== Adenine deaminase (ZMO0971), Zymomonas mobilis ==

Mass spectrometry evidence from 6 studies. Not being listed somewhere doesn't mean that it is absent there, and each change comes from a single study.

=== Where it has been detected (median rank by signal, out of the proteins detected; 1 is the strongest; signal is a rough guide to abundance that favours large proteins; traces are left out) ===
- cultured cells — #560 of 1500 (6 studies, 330 to 680)

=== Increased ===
- Zymomonas mobilis ZM4 cultures grown anaerobically; 50% hydrolysate vs minimal medium: 1.9-fold (n=3)
- Zymomonas mobilis ZM4 cultures grown anaerobically; 100% hydrolysate vs minimal medium: 2.2-fold (n=3)

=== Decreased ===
- cell pellets of Zymomonas mobilis ZM4 expressing Caulobacter crescentus glycosyl hydrolase GH3; cellobiose-adapted growth vs glucose growth: 1.8-fold (n=3)
- extracellular fraction (culture supernatant) of Zymomonas mobilis ZM4 expressing Caulobacter crescentus glycosyl hydrolase GH3; cellobiose-adapted growth vs glucose growth: 2.5-fold (n=3)
- Zymomonas mobilis ZM4 cells grown in rich medium with glucose; aerobic vs anaerobic growth, rich medium, stationary phase: 1.7-fold (n=3)